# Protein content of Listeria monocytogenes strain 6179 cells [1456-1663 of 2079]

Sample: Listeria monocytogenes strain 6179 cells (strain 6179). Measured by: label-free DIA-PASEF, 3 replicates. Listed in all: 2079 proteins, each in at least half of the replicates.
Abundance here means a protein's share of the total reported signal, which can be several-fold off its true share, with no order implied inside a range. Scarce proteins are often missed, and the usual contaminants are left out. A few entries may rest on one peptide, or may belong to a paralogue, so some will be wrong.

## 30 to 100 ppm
{"gene": "betL", "description": "Glycine betaine transporter BetL"}
{"gene": "bvrC", "description": "BvrC protein"}
{"gene": "cbiA", "description": "Cobyrinate a,c-diamide synthase"}
{"gene": "cbiE", "description": "CbiE protein"}
{"gene": "cbiG", "description": "CbiG protein"}
{"gene": "coaD", "description": "Phosphopantetheine adenylyltransferase"}
{"gene": "cysE", "description": "Serine acetyltransferase"}
{"gene": "dnaC", "description": "Replicative DNA helicase"}
{"gene": "folE", "description": "GTP cyclohydrolase 1"}
{"gene": "gtcA", "description": "Cell wall teichoic acid glycosylation protein GtcA"}
{"gene": "hemN", "description": "Heme chaperone HemW"}
{"gene": "hisF", "description": "Imidazole glycerol phosphate synthase subunit HisF"}
{"gene": "hisG", "description": "ATP phosphoribosyltransferase"}
{"gene": "hisH", "description": "Imidazole glycerol phosphate synthase subunit HisH"}
{"gene": "hisJ", "description": "Histidinol-phosphatase"}
{"gene": "ilvC", "description": "Ketol-acid reductoisomerase (NADP(+))"}
{"gene": "iolB", "description": "5-deoxy-glucuronate isomerase"}
{"gene": "ispD", "description": "2-C-methyl-D-erythritol 4-phosphate cytidylyltransferase"}
{"gene": "ispE", "description": "4-diphosphocytidyl-2-C-methyl-D-erythritol kinase"}
{"gene": "lgt", "description": "Phosphatidylglycerol--prolipoprotein diacylglyceryl transferase"}
{"gene": "lmaB", "description": "Antigen B"}
{"gene": "lmo0011", "description": "diphosphomevalonate decarboxylase"}
{"gene": "lmo0025", "description": "UPF0309 protein lmo0025"}
{"gene": "lmo0030", "description": "Lmo0030 protein"}
{"gene": "lmo0051", "description": "Lmo0051 protein"}
{"gene": "lmo0076", "description": "methylated-DNA--[protein]-cysteine S-methyltransferase"}
{"gene": "lmo0103", "description": "Lmo0103 protein"}
{"gene": "lmo0119", "description": "Lmo0119 protein"}
{"gene": "lmo0136", "description": "Lmo0136 protein"}
{"gene": "lmo0165", "description": "Lmo0165 protein"}
{"gene": "lmo0183", "description": "Lmo0183 protein"}
{"gene": "lmo0227", "description": "tRNA-dihydrouridine synthase"}
{"gene": "lmo0229", "description": "Transcriptional regulator CtsR"}
{"gene": "lmo0323", "description": "Lmo0323 protein"}
{"gene": "lmo0325", "description": "Lmo0325 protein"}
{"gene": "lmo0338", "description": "Lmo0338 protein"}
{"gene": "lmo0339", "description": "inorganic diphosphatase"}
{"gene": "lmo0341", "description": "Lmo0341 protein"}
{"gene": "lmo0359", "description": "Lmo0359 protein"}
{"gene": "lmo0360", "description": "Lmo0360 protein"}
{"gene": "lmo0371", "description": "Lmo0371 protein"}
{"gene": "lmo0382", "description": "Lmo0382 protein"}
{"gene": "lmo0420", "description": "Lmo0420 protein"}
{"gene": "lmo0451", "description": "Lmo0451 protein"}
{"gene": "lmo0452", "description": "Lmo0452 protein"}
{"gene": "lmo0454", "description": "Lmo0454 protein"}
{"gene": "lmo0501", "description": "Lmo0501 protein"}
{"gene": "lmo0510", "description": "Lmo0510 protein"}
{"gene": "lmo0541", "description": "Lmo0541 protein"}
{"gene": "lmo0555", "description": "Lmo0555 protein"}
{"gene": "lmo0572", "description": "Lmo0572 protein"}
{"gene": "lmo0574", "description": "Lmo0574 protein"}
{"gene": "lmo0588", "description": "Deoxyribodipyrimidine photo-lyase"}
{"gene": "lmo0591", "description": "Lmo0591 protein"}
{"gene": "lmo0595", "description": "O-succinylhomoserine sulfhydrylase"}
{"gene": "lmo0606", "description": "Lmo0606 protein"}
{"gene": "lmo0608", "description": "Lmo0608 protein"}
{"gene": "lmo0618", "description": "mitogen-activated protein kinase kinase"}
{"gene": "lmo0620", "description": "Lmo0620 protein"}
{"gene": "lmo0624", "description": "Lmo0624 protein"}
{"gene": "lmo0649", "description": "Lmo0649 protein"}
{"gene": "lmo0675", "description": "Lmo0675 protein"}
{"gene": "lmo0684", "description": "Lmo0684 protein"}
{"gene": "lmo0699", "description": "Flagellar motor switch protein FliM"}
{"gene": "lmo0731", "description": "Lmo0731 protein"}
{"gene": "lmo0739", "description": "Lmo0739 protein"}
{"gene": "lmo0756", "description": "Lmo0756 protein"}
{"gene": "lmo0760", "description": "Lmo0760 protein"}
{"gene": "lmo0763", "description": "Lmo0763 protein"}
{"gene": "lmo0772", "description": "Lmo0772 protein"}
{"gene": "lmo0775", "description": "Lmo0775 protein"}
{"gene": "lmo0810", "description": "Lmo0810 protein"}
{"gene": "lmo0875", "description": "Lmo0875 protein"}
{"gene": "lmo0887", "description": "Lmo0887 protein"}
{"gene": "lmo0908", "description": "Lmo0908 protein"}
{"gene": "lmo0917", "description": "Lmo0917 protein"}
{"gene": "lmo0960", "description": "Lmo0960 protein"}
{"gene": "lmo0979", "description": "Lmo0979 protein"}
{"gene": "lmo0996", "description": "Methylated-DNA--protein-cysteine methyltransferase"}
{"gene": "lmo1021", "description": "Sensor histidine kinase"}
{"gene": "lmo1025", "description": "Lmo1025 protein"}
{"gene": "lmo1026", "description": "Lmo1026 protein"}
{"gene": "lmo1049", "description": "Lmo1049 protein"}
{"gene": "lmo1050", "description": "Lmo1050 protein"}
{"gene": "lmo1064", "description": "Lmo1064 protein"}
{"gene": "lmo1074", "description": "Transport permease protein"}
{"gene": "lmo1085", "description": "Lmo1085 protein"}
{"gene": "lmo1090", "description": "Lmo1090 protein"}
{"gene": "lmo1121", "description": "Lmo1121 protein"}
{"gene": "lmo1127", "description": "Lmo1127 protein"}
{"gene": "lmo1141", "description": "precorrin-2 dehydrogenase"}
{"gene": "lmo1160", "description": "Phosphate propanoyltransferase"}
{"gene": "lmo1172", "description": "Lmo1172 protein"}
{"gene": "lmo1218", "description": "Lmo1218 protein"}
{"gene": "lmo1220", "description": "Lmo1220 protein"}
{"gene": "lmo1244", "description": "Lmo1244 protein"}
{"gene": "lmo1256", "description": "Lmo1256 protein"}
{"gene": "lmo1271", "description": "Signal peptidase I"}
{"gene": "lmo1337", "description": "Lmo1337 protein"}
{"gene": "lmo1374", "description": "Dihydrolipoamide acetyltransferase component of pyruvate dehydrogenase complex"}
{"gene": "lmo1400", "description": "Lmo1400 protein"}
{"gene": "lmo1464", "description": "Lmo1464 protein"}
{"gene": "lmo1477", "description": "Lmo1477 protein"}
{"gene": "lmo1518", "description": "Lmo1518 protein"}
{"gene": "lmo1606", "description": "Lmo1606 protein"}
{"gene": "lmo1609", "description": "Lmo1609 protein"}
{"gene": "lmo1652", "description": "Lmo1652 protein"}
{"gene": "lmo1669", "description": "Lmo1669 protein"}
{"gene": "lmo1678", "description": "Lmo1678 protein"}
{"gene": "lmo1679", "description": "cysteine-S-conjugate beta-lyase"}
{"gene": "lmo1680", "description": "Lmo1680 protein"}
{"gene": "lmo1690", "description": "Lmo1690 protein"}
{"gene": "lmo1697", "description": "Lmo1697 protein"}
{"gene": "lmo1705", "description": "Lmo1705 protein"}
{"gene": "lmo1706", "description": "Lmo1706 protein"}
{"gene": "lmo1720", "description": "Lmo1720 protein"}
{"gene": "lmo1727", "description": "Lmo1727 protein"}
{"gene": "lmo1748", "description": "Lmo1748 protein"}
{"gene": "lmo1788", "description": "Lmo1788 protein"}
{"gene": "lmo1852", "description": "Copper chaperone CopZ"}
{"gene": "lmo1880", "description": "Lmo1880 protein"}
{"gene": "lmo1914", "description": "Lmo1914 protein"}
{"gene": "lmo1962", "description": "Lmo1962 protein"}
{"gene": "lmo1964", "description": "Lmo1964 protein"}
{"gene": "lmo1992", "description": "Alpha-acetolactate decarboxylase"}
{"gene": "lmo2000", "description": "Lmo2000 protein"}
{"gene": "lmo2031", "description": "Pyridoxal phosphate homeostasis protein"}
{"gene": "lmo2050", "description": "UvrABC system protein A"}
{"gene": "lmo2056", "description": "Lmo2056 protein"}
{"gene": "lmo2061", "description": "Lmo2061 protein"}
{"gene": "lmo2084", "description": "Lmo2084 protein"}
{"gene": "lmo2108", "description": "Lmo2108 protein"}
{"gene": "lmo2117", "description": "Lmo2117 protein"}
{"gene": "lmo2124", "description": "Maltose/maltodextrin transport system permease protein"}
{"gene": "lmo2128", "description": "Lmo2128 protein"}
{"gene": "lmo2140", "description": "Lmo2140 protein"}
{"gene": "lmo2158", "description": "UPF0337 protein lmo2158"}
{"gene": "lmo2167", "description": "Lmo2167 protein"}
{"gene": "lmo2174", "description": "Lmo2174 protein"}
{"gene": "lmo2222", "description": "Lmo2222 protein"}
{"gene": "lmo2233", "description": "Lmo2233 protein"}
{"gene": "lmo2234", "description": "Lmo2234 protein"}
{"gene": "lmo2235", "description": "Lmo2235 protein"}
{"gene": "lmo2239", "description": "Lmo2239 protein"}
{"gene": "lmo2244", "description": "Pseudouridine synthase"}
{"gene": "lmo2249", "description": "Lmo2249 protein"}
{"gene": "lmo2251", "description": "Lmo2251 protein"}
{"gene": "lmo2266", "description": "Lmo2266 protein"}
{"gene": "lmo2283", "description": "Protein gp20"}
{"gene": "lmo2284", "description": "Protein gp19"}
{"gene": "lmo2287", "description": "Putative tape-measure"}
{"gene": "lmo2292", "description": "Portein gp11"}
{"gene": "lmo2315", "description": "Lmo2315 protein"}
{"gene": "lmo2330", "description": "Lmo2330 protein"}
{"gene": "lmo2334", "description": "Lmo2334 protein"}
{"gene": "lmo2349", "description": "Lmo2349 protein"}
{"gene": "lmo2355", "description": "Lmo2355 protein"}
{"gene": "lmo2368", "description": "Lmo2368 protein"}
{"gene": "lmo2385", "description": "Lmo2385 protein"}
{"gene": "lmo2400", "description": "Lmo2400 protein"}
{"gene": "lmo2451", "description": "Protein-export membrane protein SecG"}
{"gene": "lmo2464", "description": "Lmo2464 protein"}
{"gene": "lmo2517", "description": "Lmo2517 protein"}
{"gene": "lmo2540", "description": "Lmo2540 protein"}
{"gene": "lmo2554", "description": "Lmo2554 protein"}
{"gene": "lmo2562", "description": "Lmo2562 protein"}
{"gene": "lmo2565", "description": "Lmo2565 protein"}
{"gene": "lmo2581", "description": "Putative hemin transport system permease protein HrtB"}
{"gene": "lmo2651", "description": "Lmo2651 protein"}
{"gene": "lmo2652", "description": "Lmo2652 protein"}
{"gene": "lmo2670", "description": "Lmo2670 protein"}
{"gene": "lmo2683", "description": "Lmo2683 protein"}
{"gene": "lmo2721", "description": "Lmo2721 protein"}
{"gene": "lmo2724", "description": "Lmo2724 protein"}
{"gene": "lmo2727", "description": "Lmo2727 protein"}
{"gene": "lmo2732", "description": "Lmo2732 protein"}
{"gene": "lmo2734", "description": "Lmo2734 protein"}
{"gene": "lmo2735", "description": "Sucrose phosphorylase"}
{"gene": "lmo2737", "description": "Lmo2737 protein"}
{"gene": "lmo2738", "description": "Lmo2738 protein"}
{"gene": "lmo2757", "description": "DNA helicase RecQ"}
{"gene": "lmo2769", "description": "Lmo2769 protein"}
{"gene": "lmo2798", "description": "Lmo2798 protein"}
{"gene": "lmo2831", "description": "Beta-phosphoglucomutase"}
{"gene": "lmo2835", "description": "Lmo2835 protein"}
{"gene": "lmo2837", "description": "Lmo2837 protein"}
{"gene": "lmo2857", "description": "Uncharacterized protein"}
{"gene": "mcsB", "description": "Protein-arginine kinase"}
{"gene": "mecA", "description": "Adapter protein MecA"}
{"gene": "menE", "description": "2-succinylbenzoate--CoA ligase"}
{"gene": "menH", "description": "Putative 2-succinyl-6-hydroxy-2,4-cyclohexadiene-1-carboxylate synthase"}
{"gene": "metN1", "description": "Methionine import ATP-binding protein MetN 1"}
{"gene": "metN2", "description": "Methionine import ATP-binding protein MetN 2"}
{"gene": "nusB", "description": "Transcription antitermination protein NusB"}
{"gene": "prmA", "description": "Ribosomal protein L11 methyltransferase"}
{"gene": "queG", "description": "Epoxyqueuosine reductase"}
{"gene": "recF", "description": "DNA replication and repair protein RecF"}
{"gene": "rhaA", "description": "L-rhamnose isomerase"}
{"gene": "rhaD", "description": "Rhamnulose-1-phosphate aldolase"}
{"gene": "rpsN", "description": "Small ribosomal subunit protein uS14A"}
{"gene": "rsgA1", "description": "Small ribosomal subunit biogenesis GTPase RsgA 1"}
{"gene": "rsmI", "description": "Ribosomal RNA small subunit methyltransferase I"}
{"gene": "ruvA", "description": "Holliday junction branch migration complex subunit RuvA"}
{"gene": "ssb2", "description": "Single-stranded DNA-binding protein 2"}
{"gene": "tadA", "description": "tRNA-specific adenosine deaminase"}
{"gene": "trpC", "description": "Indole-3-glycerol phosphate synthase"}
{"gene": "yabA", "description": "Replication initiation control protein YabA"}
{"gene": "ybeY", "description": "Endoribonuclease YbeY"}